## Mus musculus Tmed1 (Transmembrane emp24 domain-containing protein 1) [Q3V009]

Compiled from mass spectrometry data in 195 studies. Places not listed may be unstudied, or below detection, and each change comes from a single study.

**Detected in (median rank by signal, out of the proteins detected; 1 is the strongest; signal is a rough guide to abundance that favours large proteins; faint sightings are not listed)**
* pancreatic cancer organoids: no. 370 of 5100 (1 study)
* C2C12 myotubes: no. 1000 of 5300 (2 studies, 910 to 1200)
* RAW264.7 cells (Mus musculus with Streptococcus suis): no. 800 of 2800 (1 study)
* spinal cord stem cell cultures: no. 1700 of 7700 (1 study)
* skeletal muscle fibers: no. 910 of 1800 (1 study)
* hematopoietic progenitor cells: no. 1900 of 6600 (1 study)
* fibroblasts: no. 2100 of 7900 (1 study)
* cardiac outflow tract: no. 1900 of 6200 (1 study)
* right ventricle: no. 1800 of 4800 (2 studies, 1500 to 2100)
* ovary: no. 2400 of 6900 (2 studies, 1600 to 3100)
* peritoneal macrophages: no. 2400 of 6800 (1 study)
* left ventricle: no. 2000 of 4800 (3 studies, 1500 to 3600)
* Neuro-2a cells: no. 2500 of 7200 (2 studies, 2100 to 2900)
* podocytes: no. 2500 of 7400 (1 study)
* pancreatic epithelial cells: no. 2200 of 5400 (1 study)
* pancreatic islets: no. 3000 of 8500 (2 studies, 1300 to 4700)
* cardiomyocytes: no. 2400 of 5500 (1 study)
* soleus muscle: no. 2300 of 4900 (4 studies, 2000 to 2700)
* gastrocnemius muscle: no. 2100 of 4100 (3 studies, 1800 to 2300)
* embryonic fibroblasts: no. 2700 of 6800 (14 studies, middle half 2200 to 3400)
* posterior presomitic mesoderm: no. 2900 of 7400 (1 study)
* skeletal muscle: no. 2100 of 3800 (7 studies, 1300 to 2400)
* calvarial osteoblasts: no. 2400 of 4800 (1 study)
* lymph node fibroblastic reticular cells: no. 1800 of 2800 (1 study)
* primary myoblasts: no. 2200 of 4100 (1 study)
* GT1-7 cells: no. 2100 of 3700 (1 study)
* embryonic stem cells: no. 2600 of 5500 (10 studies, middle half 2400 to 3700)
* diaphragm: no. 2800 of 6100 (1 study)
* heart: no. 2500 of 4700 (13 studies, middle half 2100 to 2900)
* somites: no. 3100 of 7500 (1 study)
* anterior presomitic mesoderm: no. 3100 of 7500 (1 study)
* nucleus pulposus: no. 2400 of 4300 (1 study)
* C2C12 cells: no. 3100 of 7200 (1 study)
* kidney tubules: no. 2900 of 6100 (2 studies, 2400 to 3400)
* colon epithelium (Mus musculus with Citrobacter rodentium): no. 3000 of 6300 (1 study)
* skin fibroblasts: no. 2800 of 5400 (1 study)
* late 2-cell embryo: no. 2800 of 5200 (2 studies, 2500 to 3000)
* brain endothelial cells: no. 2900 of 5500 (3 studies, 2900 to 3300)
* pericytes: no. 2800 of 5000 (1 study)
* IMG microglial cells: no. 3500 of 7700 (2 studies, 3400 to 3500)
* hepatocytes: no. 3200 of 6600 (3 studies, 2300 to 4300)
* BV-2 cells: no. 3400 of 7100 (2 studies, 2600 to 4100)
* gonadal white adipocytes: no. 3500 of 7600 (1 study)
* head: no. 3100 of 5800 (1 study)
* glomerulus: no. 2600 of 4200 (1 study)
* astrocytes: no. 3400 of 6800 (2 studies, 3300 to 3400)
* late 1-cell embryo: no. 3000 of 5200 (2 studies, 2700 to 3200)
* spinal cord macrophages: no. 3700 of 8400 (1 study)
* CD8+ T cells: no. 3600 of 7700 (1 study)
* tenocytes: no. 3300 of 6200 (1 study)
* NIH-3T3 cells: no. 3200 of 5800 (4 studies, 2700 to 4400)
* J774A.1 cells: no. 3200 of 5900 (1 study)
* bone marrow inflammatory monocytes: no. 3400 of 6700 (1 study)
* left atrium: no. 3100 of 5300 (2 studies, 2400 to 3800)
* kidney: no. 3500 of 6700 (10 studies, middle half 2500 to 3800)
* CLU177 cells: no. 2700 of 4100 (1 study)
* intestine: no. 3800 of 7800 (2 studies, 2700 to 5000)
* small cell lung cancer cells: no. 3300 of 5700 (1 study)
* brown adipose tissue: no. 3400 of 6000 (4 studies, 2700 to 5000)
* aorta: no. 3100 of 4800 (1 study)
* lung fibroblasts: no. 3700 of 7100 (1 study)
* sciatic nerve: no. 3700 of 7100 (2 studies, 3200 to 4200)
* embryo: no. 3400 of 5700 (1 study)
* cortical cultures (Mus musculus with Human alphaherpesvirus 1): no. 2900 of 4100 (1 study)
* retina: no. 3900 of 7700 (1 study)
* colon: no. 4300 of 8800 (3 studies, 3600 to 5500)
* cortical neurons: no. 3700 of 6500 (2 studies, 3600 to 3700)
* spinal cord neural stem cells: no. 3400 of 5400 (1 study)
* liver: no. 3700 of 6300 (24 studies, middle half 3300 to 3800)
* mIMCD3 cells: no. 3400 of 5500 (1 study)
* bEnd.3 cells: no. 3400 of 5300 (2 studies, 3200 to 3600)
* lung adenocarcinoma cells: no. 3500 of 5500 (1 study)
* bone marrow-derived macrophages: no. 3800 of 6500 (3 studies, 3600 to 4600)
* epididymal white adipose tissue: no. 3900 of 6700 (2 studies, 3700 to 4000)
* MIN6 cells: no. 4300 of 8300 (1 study)
* glomeruli: no. 4700 of 9700 (1 study)
* dorsal root ganglion: no. 4500 of 8800 (2 studies, 4000 to 4900)
* B16 cells: no. 3600 of 5600 (1 study)
* mast cells: no. 4000 of 6600 (1 study)
* subcutaneous white adipose tissue: no. 4100 of 7100 (2 studies, 4000 to 4200)
* gonadal adipose tissue: no. 4000 of 6400 (1 study)
* paw skin: no. 4200 of 6900 (2 studies, 3900 to 4600)
* embryo head: no. 4400 of 7400 (1 study)
* stomach: no. 4500 of 7700 (3 studies, 4300 to 4800)
* lung: no. 4700 of 8200 (6 studies, 3400 to 5300)
* testis: no. 5000 of 8900 (2 studies, 4600 to 5300)
* cultured microglia: no. 4400 of 7000 (1 study)
* immortalized bone marrow-derived macrophages: no. 4200 of 6300 (1 study)
* mini-oocytes: no. 4200 of 6000 (1 study)
* visceral adipose tissue: no. 5000 of 8700 (1 study)
* colon epithelial cells: no. 4500 of 6800 (1 study)
* subcutaneous adipose tissue: no. 5100 of 8700 (1 study)
* kidney glomerulus: no. 5200 of 8800 (1 study)
* microglia: no. 4800 of 7400 (1 study)
* pancreas: no. 4900 of 7400 (2 studies, 4300 to 5400)
* spleen: no. 5300 of 8600 (3 studies, 4500 to 5700)
* spermatogonia: no. 4900 of 7300 (1 study)
* thoracic aorta: no. 5100 of 7900 (1 study)
* intestinal epithelial cells: no. 5100 of 7300 (1 study)
* blood progenitor cells: no. 5800 of 8300 (1 study)
* brain: no. 6600 of 11000 (1 study)

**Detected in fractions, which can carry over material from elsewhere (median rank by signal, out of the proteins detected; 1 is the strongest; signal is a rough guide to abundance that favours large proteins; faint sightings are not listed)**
* mesothelial cells, membranes: no. 1000 of 6000 (1 study)
* brain, extracellular vesicles: no. 1100 of 3700 (1 study)
* bone marrow, membranes: no. 1900 of 8500 (1 study)
* C2C12 cells, nucleus: no. 1600 of 5800 (1 study)
* small intestinal epithelial cells, membranes: no. 1900 of 6400 (1 study)
* brain microvessels, microvascular fragments: no. 2500 of 9100 (1 study)

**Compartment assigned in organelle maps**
* endoplasmic reticulum and golgi apparatus: E14TG2a cells
* endoplasmic reticulum-golgi intermediate compartment and cis-golgi: cortical neurons

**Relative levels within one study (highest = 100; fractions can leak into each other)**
* BV-2 cells 100, microglia 21, cultured microglia 21
* kidney 100, liver 79, brain 50
* fractions of neural stem cells: whole 100, nucleus 86, cytosol 46
* fractions of 4T1 cells: 2800 g pellet 100, motile vesicles 81, blebbisomes 39, large extracellular vesicles 26, down to small extracellular vesicles 14

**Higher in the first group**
* aortic arch of 10-week-old mice (formalin-fixed, paraffin-embedded); LmnaG609G/G609G progeria (Mmp13+/+) vs wild type: 2.1x (n=5)
* primary B cells from mouse lymph nodes; activated vs naive: 1.8x (n=3)
* CD19+ B cells sorted from lymph nodes of adult C57BL/6 mice; LPS and IL-4 (24 h) vs naive: 1.9x (n=3)
* cytoplasmic fraction of bone marrow cells from INR leukemic mice co-cultured with bone marrow endothelial cells; Compound 27 Elovl1 inhibitor (5 days) vs vehicle: 1.7x (n=3)
* primary CD4+ T cells from mice transduced with an empty vector; CD3/CD28 activation for 48 h vs non-stimulated, empty vector: 1.8x (n=4)
* immortalized mouse embryonic fibroblasts; Clpp knockout plus Lonp1 knockdown vs control: quantified only in CLPP KO + LONP1 KD (n=3)
* mouse embryonic stem cell-derived gastruloids; 96 h vs 0 h: 1.7x (n=3)
* mouse embryonic stem cell-derived gastruloids; 120 h vs 0 h: 1.6x (n=3)
* isolated glomeruli from kidneys of mice; nephrin immunization vs PBS control: 1.6x (n=6)
* whole lenses of postnatal day 30 C57BL/6J mice vs whole lenses of postnatal day 1 C57BL/6J mice; postnatal day 30 vs postnatal day 1, wild type: 2x (n=3)
* lung tissue of mice; bleomycin-induced fibrosis at day 28 vs healthy day 0: 1.8x (n=4)
* matrix vesicles isolated from extracellular matrix of MC3T3-E1 mouse osteoblast cultures; day 21 vs day 7 of osteogenic differentiation: 2x (n=3)
* Wnk1 fl/- MLL-AF9 mouse leukaemia cells grown in culture; 4-hydroxytamoxifen-induced Wnk1 deletion vs ethanol: 1.3x (n=4)
* primary hepatocytes isolated from liver of adult male C57BL/6NTac mice and 2D-cultured vs liver of adult male C57BL/6NTac mice; 24 h 2D culture of primary hepatocytes vs whole liver: 3.7x (n=8)
* sorted male germ cells from mouse testis; zygotene vs leptotene spermatocytes: 1.9x (n=3)
* subcutaneous white adipose tissue of adult male C57BL/6 mice; high-fat diet vs control diet: 1.5x (n=6)
* testis of six-week-old male C57 mice; NHWD870 (4 mg/kg, 3 weeks) vs untreated: 1.3x (n=3)
* in vitro polarised CD4+ T cells from spleen and lymph nodes of mice; HDAC1 knockout vs wild type, under classical Th2 polarisation: 2.3x (n=4)

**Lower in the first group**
* primary B cells from mouse lymph nodes; MYCi361 vs untreated, both activated: 2.6x (n=3)
* mouse E14Tg2a embryonic stem cells; 2iL to serum/LIF for 7 days vs 2iL: 1.5x (n=3)
* medium conditioned for 24 h by gonadal white adipose tissue adipocytes from high-fat-diet-fed mice; medium from Atg7 knockout adipocytes vs medium from wild type adipocytes, both on high-fat diet: 1.6x (n=4)
* kidney of C57BL/6J mice; 4 weeks vs 1 week of age: 1.6x (n=10)
* mouse kidney medullary (KM) cells; ethanol vs untreated, in wild-type cells: quantified only in WT untreated (n=3)
* cell-surface proteins captured from mouse M1 myeloid leukemia cells; MARCH1 overexpression vs control vector: quantified only in control (n=5)
* oocytes isolated from mouse ovaries; postnatal day 15 vs day 10: 1.8x (n=6)
* right ventricle of mice; Pkp2 conditional knockout vs control: 1.3x (n=5)

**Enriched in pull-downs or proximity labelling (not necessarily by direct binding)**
* acyl-biotin exchange pull-downs from immortalized mouse bone marrow-derived macrophages; hydroxylamine-treated vs no-hydroxylamine control, untreated cells: quantified only in untreated HA+ (n=3)
* acyl-biotin exchange pull-downs from immortalized mouse bone marrow-derived macrophages; hydroxylamine-treated vs no-hydroxylamine control, LPS-stimulated cells: quantified only in LPS HA+ (n=3)

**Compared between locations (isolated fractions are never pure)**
* extracellular vesicles from mouse 4T1 breast cancer cells; MoVes vs small EVs: 6.7x higher (n=3)
* extracellular vesicles from mouse 4T1 breast cancer cells; MoVes vs large EVs: 2.7x higher (n=3)
* FACS-sorted cells from mouse embryonic stem cell-derived gastruloids; RFP-positive vs reporter-negative cells: 1.6x higher (n=3)
* Mus musculus; kidney vs brain: 2x higher (n=2)
* Mus musculus nuclear extract; kidney vs liver, ZT4: 2.5x higher (n=3)
* Mus musculus; liver vs brain: 1.6x higher (n=2)